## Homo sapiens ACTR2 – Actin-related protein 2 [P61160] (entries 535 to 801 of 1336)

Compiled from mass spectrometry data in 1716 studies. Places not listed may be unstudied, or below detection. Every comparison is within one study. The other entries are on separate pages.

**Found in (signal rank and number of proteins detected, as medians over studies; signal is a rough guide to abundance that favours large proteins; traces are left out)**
* spleen [no. 500 of 3200 (1 study)]
* 786-O cells [no. 360 of 1600 (3 studies, 190 to 360)]
* OCI-Ly1 cells [no. 790 of 7900 (1 study)]
* surgical drain fluid [no. 370 of 1700 (1 study)]
* 92-1 cells [no. 490 of 2900 (1 study)]
* blood [no. 420 of 2200 (2 studies, 380 to 460)]
* Caki-2 cells [no. 410 of 2100 (2 studies, 380 to 440)]
* brain organoids (Homo sapiens with Oropouche virus) [no. 650 of 5200 (1 study)]
* RPMI-8226 cells [no. 630 of 4900 (3 studies, 470 to 820)]
* A549-ACE2 cells (Homo sapiens with Severe acute respiratory syndrome-related coronavirus) [no. 680 of 5700 (1 study)]
* LM2 cells [no. 780 of 7400 (1 study)]
* UPMM3 cells [no. 510 of 3200 (1 study)]
* intrahepatic cholangiocarcinoma cell lines [no. 470 of 2700 (1 study)]
* MDA-MB-468 cells [no. 680 of 5600 (5 studies, 380 to 930)]
* C1R cells [no. 430 of 2200 (1 study)]
* MDA-MB-435 cells [no. 410 of 2000 (1 study)]
* bronchoalveolar lavage fluid [no. 390 of 1800 (5 studies, 190 to 720)]
* bladder cancer cell lines [no. 630 of 4900 (1 study)]
* UPMM2 cells [no. 500 of 3000 (1 study)]
* HK-2 cells [no. 620 of 4600 (2 studies, 580 to 660)]
* metastatic pancreatic ductal adenocarcinoma tumor [no. 760 of 7000 (1 study)]
* frontal cortex [no. 540 of 3500 (6 studies, 380 to 770)]
* synovial membrane [no. 760 of 7000 (1 study)]
* OCI cells [no. 490 of 2900 (1 study)]
* JSQ-3 cells [no. 520 of 3300 (1 study)]
* ocular surface [no. 360 of 1600 (1 study)]
* prefrontal cortex [no. 370 of 1600 (3 studies, 350 to 950)]
* MelJuSo cells [no. 650 of 5000 (2 studies, 620 to 680)]
* hepatic progenitor cells [no. 530 of 3400 (1 study)]
* HGEK-16 gingival keratinocytes [no. 510 of 3100 (1 study)]
* oral squamous cell carcinoma [no. 620 of 4600 (1 study)]
* Kasumi-1 cells [no. 620 of 4500 (3 studies, 370 to 920)]
* H226 cells [no. 520 of 3100 (1 study)]
* dermal interstitial fluid [no. 330 of 1300 (1 study)]
* pluripotent stem cell-derived neurons [no. 590 of 4100 (1 study)]
* KMS-34 cells [no. 630 of 4700 (1 study)]
* ascending colon [no. 440 of 2300 (1 study)]
* SW1463 cells [no. 860 of 8600 (1 study)]
* CuFi-5 cells [no. 560 of 3700 (1 study)]
* HCC38 cells [no. 290 of 960 (1 study)]
* OMM2.3 cells [no. 530 of 3300 (1 study)]
* HepG2 cells [no. 720 of 5800 (21 studies, middle half 640 to 940)]
* kidney [no. 490 of 2700 (10 studies, middle half 380 to 730)]
* NCI-H1568 cells [no. 790 of 7200 (1 study)]
* SaOS-2 cells [no. 690 of 5400 (2 studies, 340 to 1000)]
* ovarian carcinoma [no. 620 of 4400 (1 study)]
* MDA-MB-231-LM2 cells [no. 700 of 5600 (1 study)]
* H292 cells [no. 390 of 1700 (1 study)]
* A549-ACE2 cells (Homo sapiens with Severe acute respiratory syndrome coronavirus 2) [no. 710 of 5700 (3 studies, 320 to 760)]
* lymph node [no. 420 of 2000 (1 study)]
* AC16 cells (Homo sapiens with Severe acute respiratory syndrome coronavirus 2) [no. 620 of 4400 (1 study)]
* kidney tubulointerstitium [no. 780 of 6800 (1 study)]
* vertebra bone marrow [no. 700 of 5400 (1 study)]
* bile [no. 430 of 2000 (2 studies, 400 to 460)]
* OE19 cells [no. 540 of 3200 (1 study)]
* Huh7 cells (Homo sapiens with Dengue virus) [no. 410 of 1800 (1 study)]
* HGEK-16 gingival keratinocytes (Homo sapiens with Aggregatibacter aphrophilus) [no. 550 of 3300 (1 study)]
* NUGC cells [no. 450 of 2200 (1 study)]
* 2102Ep cells [no. 540 of 3200 (1 study)]
* prostate [no. 480 of 2500 (4 studies, 380 to 580)]
* SCC61 cells [no. 550 of 3300 (1 study)]
* glioblastoma [no. 560 of 3400 (8 studies, middle half 510 to 710)]
* A549-ACE2 cells [no. 730 of 5700 (3 studies, 310 to 730)]
* ME-1 cells [no. 730 of 5800 (1 study)]
* SK-MEL-239 cells [no. 660 of 4700 (1 study)]
* breast [no. 500 of 2600 (5 studies, 290 to 770)]
* SiHa cells (Homo sapiens with Human papillomavirus type 16) [no. 610 of 3900 (1 study)]
* HEL cells [no. 720 of 5500 (1 study)]
* skull bone marrow [no. 640 of 4300 (1 study)]
* PL45 cells [no. 480 of 2500 (1 study)]
* SK-N-SH cells [no. 560 of 3300 (1 study)]
* OVSAHO cells [no. 680 of 5000 (1 study)]
* embryonic stem cells [no. 820 of 7100 (6 studies, 620 to 1200)]
* placenta [no. 390 of 1600 (3 studies, 180 to 510)]
* SW480 and SW620 cells [no. 590 of 3700 (1 study)]
* iPSC-derived cortical neurons [no. 720 of 5500 (2 studies, 570 to 870)]
* cervical squamous cell carcinoma cells [no. 780 of 6300 (1 study)]
* pheochromocytoma cells [no. 590 of 3600 (1 study)]
* 293T cells [no. 720 of 5400 (2 studies, 620 to 820)]
* DKFZ-BT66 cells [no. 740 of 5700 (1 study)]
* MKN cells [no. 460 of 2200 (1 study)]
* gingival crevicular fluid [no. 290 of 880 (1 study)]
* temporal lobe [no. 600 of 3800 (1 study)]
* Ewing sarcoma xenograft tumors (Homo sapiens with Mus musculus) [no. 740 of 5600 (1 study)]
* LUHMES cells [no. 680 of 4700 (2 studies, 490 to 870)]
* WPMY-1 cells [no. 550 of 3100 (1 study)]
* arterial media [no. 260 of 670 (1 study)]
* SCC13 cells [no. 660 of 4400 (1 study)]
* testicular peritubular cells [no. 500 of 2600 (2 studies, 420 to 590)]
* liver [no. 680 of 4700 (21 studies, middle half 620 to 990)]
* low-grade serous ovarian carcinoma cell lines [no. 740 of 5500 (1 study)]
* H441 cells [no. 870 of 7600 (3 studies, 470 to 1500)]
* colorectal cancer organoids [no. 790 of 6200 (3 studies, 300 to 880)]
* A549 cells (Homo sapiens with Severe acute respiratory syndrome coronavirus 2) [no. 640 of 4100 (4 studies, 540 to 900)]
* adipocytes [no. 620 of 3700 (2 studies, 400 to 840)]
* Huh7 cells (Homo sapiens with Severe acute respiratory syndrome coronavirus 2) [no. 780 of 5900 (2 studies, 540 to 1000)]
* OVCAR-3 cells [no. 870 of 7300 (3 studies, 310 to 950)]
* iPSC-derived skeletal muscle cells [no. 350 of 1200 (1 study)]
* NCI-H660 cells [no. 990 of 9500 (1 study)]
* Burkitt lymphoma tumor [no. 710 of 4900 (1 study)]
* HFE145 cells [no. 500 of 2400 (1 study)]
* renal proximal tubular epithelial cells (Homo sapiens with BK polyomavirus) [no. 880 of 7500 (1 study)]
* HSMM-C3 cells [no. 660 of 4100 (1 study)]
* HaCaT cells (Homo sapiens with Human alphaherpesvirus 1) [no. 780 of 5800 (1 study)]
* seminal vesicle [no. 440 of 1800 (1 study)]
* C-28/I2 cells [no. 640 of 3800 (1 study)]
* bile duct [no. 700 of 4600 (1 study)]
* HepAD38 cells [no. 690 of 4400 (1 study)]
* Tig120 fibroblasts [no. 610 of 3500 (1 study)]
* synovial fluid [no. 230 of 490 (1 study)]
* cortical plate [no. 530 of 2600 (1 study)]
* A549 cells (Homo sapiens with Simian adenovirus Y25 with Severe acute respiratory syndrome coronavirus 2) [no. 830 of 6400 (1 study)]
* pancreas [no. 620 of 3600 (6 studies, 580 to 2600)]
* motor cortex [no. 580 of 3000 (1 study)]
* iPSC-derived cardiac cells [no. 860 of 6800 (1 study)]
* dental pulp [no. 310 of 870 (1 study)]
* SGBS preadipocytes [no. 530 of 2600 (1 study)]
* KM12 cells [no. 770 of 5500 (2 studies, 620 to 930)]
* K562 cells [no. 800 of 5900 (24 studies, middle half 560 to 1100)]
* U2OS cells [no. 730 of 4800 (20 studies, middle half 560 to 1100)]
* alveoli [no. 390 of 1400 (1 study)]
* outer annulus fibrosus [no. 410 of 1500 (1 study)]
* Huh7 cells (Homo sapiens with SARS coronavirus) [no. 850 of 6500 (1 study)]
* HEK293 cells [no. 790 of 5500 (51 studies, middle half 600 to 950)]
* KM12L4a cells [no. 800 of 5600 (1 study)]
* midbrain organoids [no. 700 of 4400 (2 studies, 560 to 840)]
* iPSC-derived cardioids [no. 720 of 4600 (1 study)]
* HFFF2 cells (Homo sapiens with Human betaherpesvirus 5) [no. 880 of 6800 (1 study)]
* neural progenitor cells [no. 740 of 4700 (4 studies, 280 to 760)]
* TIG-3 cells [no. 880 of 6700 (1 study)]
* VCaP cells [no. 860 of 6300 (2 studies, 730 to 980)]
* saliva [no. 300 of 770 (11 studies, middle half 250 to 330)]
* H4 neuroglioma cells [no. 640 of 3500 (1 study)]
* WaGa cells (Homo sapiens with Merkel cell polyomavirus) [no. 700 of 4200 (1 study)]
* distal colon [no. 430 of 1600 (1 study)]
* renal proximal tubular epithelial cells [no. 950 of 7500 (1 study)]
* gingival crevicular fluid (Homo sapiens with microbial community) [no. 540 of 2500 (1 study)]
* ERα-CALUX cells [no. 750 of 4700 (1 study)]
* HEK293T cells [no. 780 of 5100 (48 studies, middle half 580 to 940)]
* OKF6/TERT1 cells [no. 710 of 4100 (1 study)]
* cardiac microtissue [no. 640 of 3300 (1 study)]
* patient-derived glioblastoma cells [no. 710 of 4100 (1 study)]
* iPSC-derived podocytes [no. 650 of 3400 (1 study)]
* H1975 cells [no. 610 of 3000 (1 study)]
* NT2-D1 cells [no. 770 of 4800 (1 study)]
* pancreatic islets [no. 760 of 4700 (3 studies, 660 to 940)]
* tear fluid and conjunctival cells [no. 370 of 1100 (1 study)]
* SQ20B cells [no. 640 of 3200 (1 study)]
* SUIT-2 cells [no. 540 of 2300 (2 studies, 510 to 570)]
* Patu-T cells [no. 590 of 2800 (1 study)]
* H1792 cells [no. 600 of 2900 (1 study)]
* HCT116 cells [no. 800 of 5100 (34 studies, middle half 620 to 980)]
* acute myeloid leukemia cells [no. 740 of 4300 (1 study)]
* middle temporal gyrus [no. 640 of 3200 (1 study)]
* umbilical artery [no. 250 of 500 (1 study)]
* high-grade glioma [no. 660 of 3500 (2 studies, 570 to 750)]
* NCI-H23 cells [no. 840 of 5400 (2 studies, 370 to 1300)]
* thrombus [no. 480 of 1800 (2 studies, 120 to 840)]
* breast cell lines [no. 550 of 2300 (1 study)]
* liver spheroids [no. 880 of 5900 (1 study)]
* cardiac organoids [no. 830 of 5200 (2 studies, 730 to 930)]
* CFPAC-1 cells [no. 540 of 2200 (2 studies, 480 to 590)]
* brown adipocytes [no. 640 of 3100 (1 study)]
* NCI-H929 cells [no. 1100 of 8500 (1 study)]
* T2 cells [no. 800 of 4700 (1 study)]
* H460 cells [no. 800 of 4800 (2 studies, 560 to 1000)]
* HFE cells [no. 480 of 1700 (1 study)]
* cervix [no. 250 of 460 (1 study)]
* OMM2.5 cells [no. 670 of 3400 (1 study)]
* substantia nigra [no. 810 of 4800 (3 studies, 530 to 1300)]
* wound fluid [no. 320 of 750 (1 study)]
* RT-112 cells [no. 590 of 2600 (2 studies, 580 to 610)]
* T-REx-293 cells [no. 990 of 7100 (2 studies, 610 to 1400)]
* proximal colon [no. 470 of 1600 (1 study)]
* A549-hACE2 cells [no. 970 of 6700 (1 study)]
* AMO-1 cells [no. 750 of 3900 (2 studies, 610 to 890)]
* small airway [no. 610 of 2600 (1 study)]
* melanoma tumor [no. 630 of 2700 (1 study)]
* SK-BR-3 cells [no. 900 of 5600 (3 studies, 820 to 1400)]
* BE(2)-C cells [no. 890 of 5400 (2 studies, 800 to 980)]
* meninges [no. 630 of 2800 (2 studies, 420 to 850)]
* Expi293F cells [no. 700 of 3400 (1 study)]
* HCA2 fibroblasts [no. 540 of 2000 (1 study)]
* MKN45 cells [no. 600 of 2400 (1 study)]
* colon cancer cells [no. 950 of 6100 (1 study)]
* A549-hACE2 cells (Homo sapiens with Severe acute respiratory syndrome coronavirus 2) [no. 990 of 6700 (1 study)]
* brain [no. 830 of 4700 (5 studies, 490 to 970)]
* 22Rv1 cells [no. 870 of 5100 (9 studies, middle half 600 to 940)]
* nasal secretions [no. 460 of 1400 (1 study)]
* RERF-LC-KJ cells [no. 700 of 3300 (1 study)]
* occipital cortex [no. 760 of 3800 (1 study)]
* NUGC-4 cells [no. 590 of 2300 (1 study)]
* bone marrow plasma cells [no. 870 of 4900 (2 studies, 280 to 1500)]
* QH cells [no. 730 of 3500 (1 study)]
* cortical neurons [no. 570 of 2200 (1 study)]
* IMR-32 cells [no. 700 of 3200 (1 study)]
* sensorimotor cortex [no. 710 of 3200 (1 study)]
* chorionic villi [no. 350 of 770 (1 study)]
* kidney stone [no. 250 of 400 (1 study)]
* fibroblasts (Homo sapiens with Human betaherpesvirus 5) [no. 1000 of 6900 (1 study)]
* RH36 cells [no. 820 of 4300 (1 study)]
* 143B cells [no. 840 of 4500 (1 study)]
* PeTa cells [no. 760 of 3700 (1 study)]
* heart left ventricle [no. 820 of 4300 (4 studies, 660 to 950)]
* C3A cells [no. 740 of 3400 (1 study)]
* anus [no. 640 of 2600 (1 study)]
* NP/inner annulus fibrosus [no. 400 of 990 (1 study)]
* oral squamous cell carcinoma tissue [no. 520 of 1700 (1 study)]
* parietal cortex [no. 780 of 3700 (1 study)]
* ABC-1 cells [no. 740 of 3300 (1 study)]
* terminal ileum [no. 500 of 1500 (1 study)]
* K029A cells [no. 1000 of 6600 (1 study)]
* retina [no. 830 of 4100 (2 studies, 620 to 1000)]
* iPSC-derived retinal pigment epithelium [no. 1100 of 7600 (1 study)]
* cartilage [no. 320 of 620 (1 study)]
* MEL202 R625G-DEG cells [no. 1200 of 7900 (1 study)]
* hepatocyte spheroids [no. 740 of 3200 (3 studies, 730 to 1000)]
* kidney organoids [no. 810 of 3800 (2 studies, 780 to 850)]
* glioblastoma stem cells [no. 710 of 2900 (2 studies, 340 to 1100)]
* HCC827 cells [no. 880 of 4500 (2 studies, 490 to 1300)]
* NCI-H292 cells [no. 600 of 2000 (1 study)]
* decidua [no. 580 of 1900 (1 study)]
* blastocyst [no. 1000 of 5800 (1 study)]
* semen [no. 560 of 1800 (1 study)]
* astrocytes [no. 840 of 4000 (3 studies, 420 to 850)]
* gastric tumor stroma [no. 520 of 1500 (1 study)]
* MKL-1 cells (Homo sapiens with Merkel cell polyomavirus) [no. 840 of 3900 (1 study)]
* A2780 cells [no. 1100 of 7300 (3 studies, 780 to 1200)]
* 451Lu cells [no. 840 of 4000 (1 study)]
* PEO1 cells [no. 1100 of 6300 (1 study)]
* primary hepatocytes [no. 950 of 4900 (3 studies, 820 to 1100)]
* T47D cells [no. 880 of 4300 (8 studies, middle half 450 to 990)]
* Huh7 cells (Homo sapiens with MERS coronavirus) [no. 1100 of 6900 (1 study)]
* HK-2 cells (Homo sapiens with Severe acute respiratory syndrome coronavirus 2) [no. 890 of 4300 (1 study)]
* Huh-7 Lunet cells [no. 700 of 2700 (1 study)]
* differentiated SH-SY5Y cells [no. 500 of 1300 (1 study)]
* differentiated neural progenitor cells [no. 1000 of 5900 (1 study)]
* SCaBER cells [no. 1000 of 5400 (1 study)]
* oocytes [no. 600 of 1900 (1 study)]
* embryoid bodies [no. 1200 of 7200 (1 study)]
* Huh7 xenograft tumor (Homo sapiens with Mus musculus) [no. 920 of 4400 (1 study)]
* neuroblastoma cells [no. 670 of 2300 (2 studies, 410 to 940)]
* neural stem cell spheroids [no. 720 of 2600 (1 study)]
* MDA-MB-436 cells [no. 570 of 1600 (1 study)]
* GSC456 glioblastoma stem cells [no. 1200 of 7000 (1 study)]
* HFF cells infected with parasites (Toxoplasma gondii with Homo sapiens) [no. 900 of 4000 (1 study)]
* gastric tumor tissue [no. 550 of 1500 (1 study)]
* medulla-derived Silk-Ovarioids [no. 350 of 580 (1 study)]
* LNCaP cells [no. 1000 of 5000 (8 studies, middle half 780 to 1200)]
* H1688 cells [no. 670 of 2200 (1 study)]
* ReN-derived astrocytes [no. 700 of 2300 (1 study)]
* left atrium [no. 1100 of 5300 (1 study)]
* PNT1A cells [no. 1100 of 5300 (1 study)]
* ovary [no. 870 of 3600 (2 studies, 770 to 980)]
* naive pluripotent stem cells [no. 960 of 4300 (1 study)]
* HMC3 cells [no. 1300 of 8100 (2 studies, 870 to 1800)]
* duodenum [no. 570 of 1500 (1 study)]
* proximal tubular epithelial cells [no. 1200 of 6400 (1 study)]
* diffuse intrinsic pontine glioma cells [no. 760 of 2600 (1 study)]
* heart [no. 880 of 3500 (4 studies, 500 to 1400)]
* subcutaneous adipose tissue [no. 830 of 3100 (4 studies, 300 to 930)]
* left ventricle [no. 1100 of 5000 (5 studies, 890 to 1300)]
* HEK293T cells (Homo sapiens with Severe acute respiratory syndrome coronavirus 2) [no. 1100 of 5200 (1 study)]
* CHLA-266 cells [no. 790 of 2700 (1 study)]
* SK-N-BE(2) cells (Homo sapiens with Human alphaherpesvirus 3) [no. 1100 of 5600 (1 study)]
* ventricular zone [no. 770 of 2600 (1 study)]
* intestine [no. 740 of 2400 (2 studies)]